**Dmel\CG3106, GH10201p in Drosophila melanogaster [Q9W322]**

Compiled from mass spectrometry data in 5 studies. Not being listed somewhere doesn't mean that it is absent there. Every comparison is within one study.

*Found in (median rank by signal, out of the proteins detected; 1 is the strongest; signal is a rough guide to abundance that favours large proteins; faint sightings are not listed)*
• midgut | #480 of 2400 (1 study)
• larva | #990 of 5100 (2 studies, 550 to 1400)
• prepupa | #4100 of 6900 (1 study)

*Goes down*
• P. entomophila infection (6 h) vs uninfected, in dissected guts of adult male Drosophila melanogaster: 1.7-fold (n=5)
• P. entomophila infection (16 h) vs uninfected, in dissected guts of adult male Drosophila melanogaster: 2.1-fold (n=5)
• P. entomophila infection (16 h) vs uninfected, in dissected guts of adult female Drosophila melanogaster: 3-fold (n=5)
• 0 h RPF vs -4 h RPF, in midguts of w1118 Drosophila melanogaster animals: 2.1-fold (n=4)

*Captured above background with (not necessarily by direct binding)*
• active TurboID-Rab2 Q65L vs inactive TurboID-Rab2 S20N, in streptavidin pull-downs of biotinylated proteins from flies with pan-neuronal expression of TurboID-Rab2: 2.5-fold (n=4)